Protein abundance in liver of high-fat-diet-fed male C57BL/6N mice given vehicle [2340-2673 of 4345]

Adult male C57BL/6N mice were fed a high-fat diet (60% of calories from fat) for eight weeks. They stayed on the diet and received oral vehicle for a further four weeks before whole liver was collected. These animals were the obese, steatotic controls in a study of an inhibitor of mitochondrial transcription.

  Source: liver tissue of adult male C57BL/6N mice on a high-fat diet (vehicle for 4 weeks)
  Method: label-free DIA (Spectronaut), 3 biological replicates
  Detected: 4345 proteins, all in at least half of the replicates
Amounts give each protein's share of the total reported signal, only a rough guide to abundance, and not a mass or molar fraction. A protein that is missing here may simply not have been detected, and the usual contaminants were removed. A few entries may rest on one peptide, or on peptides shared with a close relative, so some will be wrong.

symbol	protein_name	abundance (ppm)
Mrps2	Small ribosomal subunit protein uS2m	26
Serpinb9	Leukocyte elastase inhibitor	26
Actl6a	Actin-like protein 6A	26
Sec23ip	SEC23-interacting protein	26
Rabif	Guanine nucleotide exchange factor MSS4	26
Sdhaf4	Succinate dehydrogenase assembly factor 4, mitochondrial	26
Dhrs7l	Dehydrogenase/reductase 7 like 1	26
Pex11b	Peroxisomal membrane protein 11B	26
Plbd1	Phospholipase B-like 1	26
Mrps33	Small ribosomal subunit protein mS33	26
Jpt2	Jupiter microtubule associated homolog 2	26
Gltpd2	Glycolipid transfer protein domain-containing protein 2	26
Lsm6	U6 snRNA-associated Sm-like protein LSm6	26
Wasf2	Actin-binding protein WASF2	26
Arl3	ADP-ribosylation factor-like protein 3	25
Dpm3	Dolichol-phosphate mannosyltransferase subunit 3	25
Usp24	Ubiquitin carboxyl-terminal hydrolase 24	25
Timm22	Mitochondrial import inner membrane translocase subunit Tim22	25
Ap1s1	AP-1 complex subunit sigma-1A	25
Idnk	Probable gluconokinase	25
Ndufaf4	NADH dehydrogenase [ubiquinone] 1 alpha subcomplex assembly factor 4	25
Commd5	COMM domain-containing protein 5	25
Bclaf1	Bcl-2-associated transcription factor 1	25
Ormdl2	ORM1-like protein 2	25
Tstd3	Thiosulfate sulfurtransferase/rhodanese-like domain-containing protein 3	25
Raly	RNA-binding protein Raly	25
Tsr2	Pre-rRNA-processing protein TSR2 homolog	25
Trnt1	CCA tRNA nucleotidyltransferase 1, mitochondrial	25
Nop10	H/ACA ribonucleoprotein complex subunit 3	25
Cdo1	Cysteine dioxygenase type 1	25
Pin1	Peptidyl-prolyl cis-trans isomerase NIMA-interacting 1	25
Sfxn5	Sideroflexin-5	25
Grb2	Growth factor receptor-bound protein 2	25
Cadps		25
Txndc15	Thioredoxin domain-containing protein 15	25
Araf	Serine/threonine-protein kinase A-Raf	25
Herc4	Probable E3 ubiquitin-protein ligase HERC4	25
Nudt2	Bis(5'-nucleosyl)-tetraphosphatase [asymmetrical]	25
Rpe	Ribulose-phosphate 3-epimerase	25
Lyplal1	Lysophospholipase-like protein 1	25
Akr1c20	Akr1c20 protein	25
Lsm4	U6 snRNA-associated Sm-like protein LSm4	25
Mrpl53	Large ribosomal subunit protein mL53	25
Csk	Tyrosine-protein kinase CSK	25
Ap3s1	AP-3 complex subunit sigma-1	25
Flot1	Flotillin-1	25
Mrpl14	Large ribosomal subunit protein uL14m	25
Epn1	Epsin-1	25
Mrpl18	Large ribosomal subunit protein uL18m	25
Mrps21	Small ribosomal subunit protein bS21m	25
Usp47	Ubiquitin carboxyl-terminal hydrolase 47	25
Prpf40a	Pre-mRNA-processing factor 40 homolog A	25
Psme3	Proteasome activator complex subunit 3	25
Gm20547	Complement C2	25
Hpn	Serine protease hepsin	25
Nqo1	NAD(P)H dehydrogenase [quinone] 1	25
Dusp23	Dual specificity protein phosphatase 23	25
Ppp1cc	Serine/threonine-protein phosphatase PP1-gamma catalytic subunit	24
Luc7l2	Putative RNA-binding protein Luc7-like 2	24
Cab39	Calcium-binding protein 39	24
Marcksl1	MARCKS-related protein	24
Rbpms2	RNA-binding protein with multiple splicing 2	24
Coro1a	Coronin-1A	24
Wbp2	WW domain-binding protein 2	24
Prkaa2	5'-AMP-activated protein kinase catalytic subunit alpha-2	24
Nfib	Nuclear factor 1 B-type	24
Cox20	Cytochrome c oxidase assembly protein COX20, mitochondrial	24
Rdh14	Retinol dehydrogenase 14	24
Rpl22l1	Ribosomal protein eL22-like 1	24
Phpt1	14 kDa phosphohistidine phosphatase	24
Stx12	Syntaxin-12	24
Mt-Cyb	Cytochrome b	24
Snrnp200	U5 small nuclear ribonucleoprotein 200 kDa helicase	24
Nhlrc2	NHL repeat-containing protein 2	24
Trim25	E3 ubiquitin/ISG15 ligase TRIM25	24
Prorsd1	Prolyl-tRNA synthetase associated domain-containing protein 1	24
Nagk	N-acetyl-D-glucosamine kinase	24
Parp9	Protein mono-ADP-ribosyltransferase PARP9	24
Armc1	Armadillo repeat-containing protein 1	24
Ipo5	Importin-5	24
Mrpl49	Large ribosomal subunit protein mL49	24
Umps	Uridine 5'-monophosphate synthase	24
Prps2	Ribose-phosphate pyrophosphokinase 2	24
Lancl1	Glutathione S-transferase LANCL1	24
Ttll12	Tubulin--tyrosine ligase-like protein 12	24
Dapk1	Death-associated protein kinase 1	24
Ppp1r2	Protein phosphatase inhibitor 2	24
Smpd2	Sphingomyelin phosphodiesterase 2	24
Lgals8	Galectin-8	24
Mrpl58	Large ribosomal subunit protein mL62	24
Rtn4ip1	NAD(P)H oxidoreductase RTN4IP1, mitochondrial	24
Rnps1	RNA-binding protein with serine-rich domain 1	24
Abhd16a	Phosphatidylserine lipase ABHD16A	24
Hs1bp3	HCLS1-binding protein 3	24
Casp6	Caspase-6	24
Pfdn6	Prefoldin subunit 6	24
Gyg1	Glycogenin-1	24
H2ac21	Histone H2A type 2-B	24
Fam98b	Protein FAM98B	24
Rab32	Ras-related protein Rab-32	24
Asrgl1	Isoaspartyl peptidase/L-asparaginase	24
Bola3	BolA-like protein 3	24
Nap1l1	Nucleosome assembly protein 1-like 1	23
Snx12	Sorting nexin-12	23
Ncstn	Nicastrin	23
Mrps25	Small ribosomal subunit protein mS25	23
Rap2c	Ras-related protein Rap-2c	23
Tmem258	Dolichyl-diphosphooligosaccharide--protein glycosyltransferase subunit TMEM258	23
Tnks1bp1	182 kDa tankyrase-1-binding protein	23
Rufy3	Protein RUFY3	23
Ythdf3	YTH domain-containing family protein 3	23
Ppm1g	Protein phosphatase 1G	23
Pabpn1	Polyadenylate-binding protein 2	23
Apom	Apolipoprotein M	23
Phkg2	Phosphorylase b kinase gamma catalytic chain, liver/testis isoform	23
Arl8a/Arl8b	ADP-ribosylation factor-like protein 8A	23
Eps15l1	Epidermal growth factor receptor substrate 15-like 1	23
Pitpna	Phosphatidylinositol transfer protein alpha isoform	23
Sel1l	Protein sel-1 homolog 1	23
Dcaf8	DDB1- and CUL4-associated factor 8	23
Ift56	Intraflagellar transport protein 56	23
Alg5	Dolichyl-phosphate beta-glucosyltransferase	23
Pfdn1	Prefoldin subunit 1	23
Cda	Cytidine deaminase	23
Nmt2	Glycylpeptide N-tetradecanoyltransferase 2	23
Sf3b5	Splicing factor 3B subunit 5	23
Mrpl21	Large ribosomal subunit protein bL21m	23
Ctbp1	C-terminal-binding protein 1	23
Septin11	Septin-11	23
Atp6v1f	V-type proton ATPase subunit F	23
Osgep	N(6)-L-threonylcarbamoyladenine synthase	23
Vamp3	Vesicle-associated membrane protein 3	23
Phactr4	Phosphatase and actin regulator 4	23
Rab8a	Ras-related protein Rab-8A	23
Sirt2	NAD-dependent protein deacetylase sirtuin-2	23
Capn1	Calpain-1 catalytic subunit	23
Bnip3	BCL2/adenovirus E1B 19 kDa protein-interacting protein 3	23
Dmac1	Distal membrane-arm assembly complex protein 1	23
Q91WE4	UPF0729 protein C18orf32 homolog	23
Lbr	Delta(14)-sterol reductase LBR	23
Mov10	Putative helicase MOV-10	23
Pik3ap1	Phosphoinositide 3-kinase adapter protein 1	23
Lin7c	Protein lin-7 homolog C	23
Ctss	Cathepsin S	23
Rexo2	Oligoribonuclease, mitochondrial	23
Prkra	Interferon-inducible double-stranded RNA-dependent protein kinase activator A	23
Eif2b5	Translation initiation factor eIF2B subunit epsilon	23
Hdgfl2	Hepatoma-derived growth factor-related protein 2	23
Slc6a13	Sodium- and chloride-dependent GABA transporter 2	23
Pyurf	Protein preY, mitochondrial	22
C4bpa	C4b-binding protein	22
Tom1	Target of Myb1 membrane trafficking protein	22
Phka2	Phosphorylase b kinase regulatory subunit alpha, liver isoform	22
Mpv17	Mitochondrial inner membrane protein Mpv17	22
Pex39	Peroxisomal biogenesis factor 39	22
Akt1s1	Proline-rich AKT1 substrate 1	22
Rhot2	Mitochondrial Rho GTPase 2	22
Xpnpep1	Xaa-Pro aminopeptidase 1	22
Ubr4	E3 ubiquitin-protein ligase UBR4	22
Srrm1	Serine/arginine repetitive matrix protein 1	22
Pin4	Peptidyl-prolyl cis-trans isomerase NIMA-interacting 4	22
Kpna1	Importin subunit alpha-5	22
Slc4a4	Electrogenic sodium bicarbonate cotransporter 1	22
Pkp2	Plakophilin-2	22
Vps26b	Vacuolar protein sorting-associated protein 26B	22
Epb41l2	Band 4.1-like protein 2	22
Abcb8	Mitochondrial potassium channel ATP-binding subunit	22
Esyt2	Extended synaptotagmin-2	22
C8a	Complement component C8 alpha chain	22
Mrpl43	Large ribosomal subunit protein mL43	22
Acacb	Acetyl-CoA carboxylase 2	22
Cggbp1	CGG triplet repeat-binding protein 1	22
Timm17b	Mitochondrial import inner membrane translocase subunit Tim17-B	22
Mylk	Myosin light chain kinase, smooth muscle	22
Eno2	Gamma-enolase	22
Ap3m1	AP-3 complex subunit mu-1	22
H3-5/H3-3a	Histone H3.3C	22
Map2k4	Dual specificity mitogen-activated protein kinase kinase 4	22
Btd	Biotinidase	22
Ccdc51	Mitochondrial potassium channel	22
Efl1	Elongation factor-like GTPase 1	22
Stat5b	Signal transducer and activator of transcription 5B	22
Aup1	Lipid droplet-regulating VLDL assembly factor AUP1	22
Slc25a23	Mitochondrial adenyl nucleotide antiporter SLC25A23	22
Acot7	Cytosolic acyl coenzyme A thioester hydrolase	22
Xpo7	Exportin-7	22
Hook3	Protein Hook homolog 3	22
Ddx46	Probable ATP-dependent RNA helicase DDX46	22
Adprs	ADP-ribosylhydrolase ARH3	22
Ap3d1	AP-3 complex subunit delta-1	22
Snrpc	U1 small nuclear ribonucleoprotein C	22
Itga5	Integrin alpha-5	22
Tars2	Threonine--tRNA ligase, mitochondrial	22
Gfm2	Ribosome-releasing factor 2, mitochondrial	22
Mrpl47	Large ribosomal subunit protein uL29m	22
Cox15	Heme A synthase COX15	21
Gns	N-acetylglucosamine-6-sulfatase	21
Skic8	Superkiller complex protein 8	21
Erc1	ELKS/RAB6-interacting/CAST family member 1	21
Sec16b	Protein transport protein Sec16B	21
Nudt16	U8 snoRNA-decapping enzyme	21
Igkv1-99	Ig kappa chain V-II region 26-10	21
Abcc3	ATP-binding cassette sub-family C member 3	21
Sf3a2	Splicing factor 3A subunit 2	21
Rnf114	E3 ubiquitin-protein ligase RNF114	21
Tcea1	Transcription elongation factor A protein 1	21
Rhog	Rho-related GTP-binding protein RhoG	21
Cd82	CD82 antigen	21
Gemin2	Gem-associated protein 2	21
Ndufaf3	NADH dehydrogenase [ubiquinone] 1 alpha subcomplex assembly factor 3	21
Atxn10	Ataxin-10	21
Tmem38b	Trimeric intracellular cation channel type B	21
Anxa3	Annexin A3	21
Fndc3a	Fibronectin type-III domain-containing protein 3A	21
Ubqln2	Ubiquilin-2	21
Dsg2	Desmoglein-2	21
Pid1	PTB-containing, cubilin and LRP1-interacting protein	21
Agmo	Alkylglycerol monooxygenase	21
Eif2b2	Translation initiation factor eIF2B subunit beta	21
Dtx3l	E3 ubiquitin-protein ligase DTX3L	21
Tsc22d1	TSC22 domain family protein 1	21
Ranbp2	E3 SUMO-protein ligase RanBP2	21
Lrrfip1	Leucine-rich repeat flightless-interacting protein 1	21
Spag9	C-Jun-amino-terminal kinase-interacting protein 4	21
Prkaca	cAMP-dependent protein kinase catalytic subunit alpha	21
Son	Protein SON	21
Galk2	N-acetylgalactosamine kinase	21
Ube2g2	Ubiquitin-conjugating enzyme E2 G2	21
Ppp5c	Serine/threonine-protein phosphatase 5	21
Chkb	Choline/ethanolamine kinase	21
Pgpep1	Pyroglutamyl-peptidase 1	21
Hopx	Homeodomain-only protein	21
Ilf3	Interleukin enhancer-binding factor 3	21
Mapre3	Microtubule-associated protein RP/EB family member 3	21
Ppm1f	Protein phosphatase 1F	21
Coro7	Coronin-7	21
Mpi	Mannose-6-phosphate isomerase	21
Phkb	Phosphorylase b kinase regulatory subunit beta	21
Tubb3	Tubulin beta-3 chain	21
Mob2	MOB kinase activator 2	21
Ccdc25	Coiled-coil domain-containing protein 25	21
Nt5c3a	Cytosolic 5'-nucleotidase 3A	21
Mrpl37	Large ribosomal subunit protein mL37	21
Rad23a	UV excision repair protein RAD23 homolog A	21
Pgam5	Serine/threonine-protein phosphatase PGAM5, mitochondrial	21
Mrps22	Small ribosomal subunit protein mS22	21
Cdc42bpb	Serine/threonine-protein kinase MRCK beta	21
Aspscr1	Tether containing UBX domain for GLUT4	21
Marchf5	E3 ubiquitin-protein ligase MARCHF5	21
Mrpl44	Large ribosomal subunit protein mL44	21
Nhp2	H/ACA ribonucleoprotein complex subunit 2	21
Inpp1	Inositol polyphosphate 1-phosphatase	20
Cpn2	Carboxypeptidase N subunit 2	20
Hnrnpul1	Heterogeneous nuclear ribonucleoprotein U-like protein 1	20
Tjp2	Tight junction protein 2	20
Ero1b	ERO1-like protein beta	20
Nnmt	Nicotinamide N-methyltransferase	20
Hspa14	Heat shock 70 kDa protein 14	20
Xrcc5	X-ray repair cross-complementing protein 5	20
Nup62	Nuclear pore glycoprotein p62	20
Vac14	Protein VAC14 homolog	20
Sptb	Spectrin beta chain, erythrocytic	20
Eef1e1	Eukaryotic translation elongation factor 1 epsilon-1	20
Tcerg1	Transcription elongation regulator 1	20
Mrps30	Large ribosomal subunit protein mL65	20
Snap47	Synaptosomal-associated protein 47	20
Mrpl46	Large ribosomal subunit protein mL46	20
Aga	N(4)-(beta-N-acetylglucosaminyl)-L-asparaginase	20
Mthfsl	5-formyltetrahydrofolate cyclo-ligase	20
Cox7a2l	Cytochrome c oxidase subunit 7A2-like, mitochondrial	20
mt-Co3	Cytochrome c oxidase subunit 3	20
Insr	Insulin receptor	20
Vps28	Vacuolar protein sorting-associated protein 28 homolog	20
Shfl	Shiftless antiviral inhibitor of ribosomal frameshifting protein homolog	20
Uqcc3	Ubiquinol-cytochrome-c reductase complex assembly factor 3	20
Ldlr	Low-density lipoprotein receptor	20
Ccdc22	Coiled-coil domain-containing protein 22	20
Nae1	NEDD8-activating enzyme E1 regulatory subunit	20
Manba	Beta-mannosidase	20
Washc5	WASH complex subunit 5	20
Akt2	RAC-beta serine/threonine-protein kinase	20
Srsf11	Serine and arginine-rich splicing factor 11	20
Yap1	Transcriptional coactivator YAP1	20
Pea15	Astrocytic phosphoprotein PEA-15	20
Arfip1	Arfaptin-1	20
Pex6	Peroxisomal ATPase PEX6	20
Dhx30	ATP-dependent RNA helicase DHX30	20
Myo1d	Unconventional myosin-Id	20
Yme1l1	ATP-dependent zinc metalloprotease YME1L1	20
Mrps24	Small ribosomal subunit protein uS3m	20
Dynll1	Dynein light chain 1, cytoplasmic	20
Diaph1	Protein diaphanous homolog 1	20
Luc7l	Putative RNA-binding protein Luc7-like 1	20
Pld3	5'-3' exonuclease PLD3	20
Tbrg4	FAST kinase domain-containing protein 4	20
Sumo1	Small ubiquitin-related modifier 1	20
Agfg2	Arf-GAP domain and FG repeat-containing protein 2	20
Alg2	Alpha-1,3/1,6-mannosyltransferase ALG2	20
Abhd6	Monoacylglycerol lipase ABHD6	20
Scamp3	Secretory carrier-associated membrane protein 3	19
Eif2s3y	Eukaryotic translation initiation factor 2 subunit 3, Y-linked	19
Pigs	GPI-anchor transamidase component PIGS	19
Exoc7	Exocyst complex component 7	19
Dag1	Dystroglycan 1	19
Bccip	BRCA2 and CDKN1A-interacting protein	19
Mrpl39	Large ribosomal subunit protein mL39	19
Acot8	Acyl-coenzyme A thioesterase 8	19
Zc3h15	Zinc finger CCCH domain-containing protein 15	19
Dpy19l1	Protein C-mannosyl-transferase DPY19L1	19
Acbd3	Golgi resident protein GCP60	19
Cfhr4	Complement factor H-related 4	19
Trabd	TraB domain-containing protein	19
Gm21992	RNA-binding protein 14	19
Npc1	NPC intracellular cholesterol transporter 1	19
Dmd	Dystrophin Dp71a	19
Arfgap1	ADP-ribosylation factor GTPase-activating protein 1	19
Oxld1	Oxidoreductase-like domain-containing protein 1	19
Skic2	Superkiller complex protein 2	19
Itm2b	Integral membrane protein 2B	19
Tmed7	Transmembrane emp24 domain-containing protein 7	19
Ptpn11	Tyrosine-protein phosphatase non-receptor type 11	19
Gba1	Lysosomal acid glucosylceramidase	19
Ccdc90b	Coiled-coil domain-containing protein 90B, mitochondrial	19
P01664	Ig kappa chain V-III region CBPC 101	19
Bola2	BolA-like protein 2	19
Emc10	ER membrane protein complex subunit 10	19
Gfpt1	Glutamine--fructose-6-phosphate aminotransferase [isomerizing] 1	19
Slc38a4	Sodium-coupled neutral amino acid transporter 4	19
Tagln	Transgelin	19
Mtnd4	NADH-ubiquinone oxidoreductase chain 4	19
Msrb1	Methionine-R-sulfoxide reductase B1	19
Pex1	Peroxisomal ATPase PEX1	19
Rprd1b	Regulation of nuclear pre-mRNA domain-containing protein 1B	19
Mpp1	55 kDa erythrocyte membrane protein	19